## Os04g0447600, OSJNBa0064H22.4 protein in Oryza sativa [Q7XV16]

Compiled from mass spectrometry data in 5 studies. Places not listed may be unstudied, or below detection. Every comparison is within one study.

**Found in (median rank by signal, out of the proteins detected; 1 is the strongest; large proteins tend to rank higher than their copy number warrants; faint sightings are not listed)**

• shoot (Oryza sativa with Rhizoctonia solani) [#990 of 4300 (1 study)]
• shoot [#1000 of 4300 (1 study)]
• leaf [#1800 of 7500 (3 studies, 1400 to 2100)]
• seedling [#1800 of 4200 (1 study)]
• seed [#2400 of 6000 (1 study)]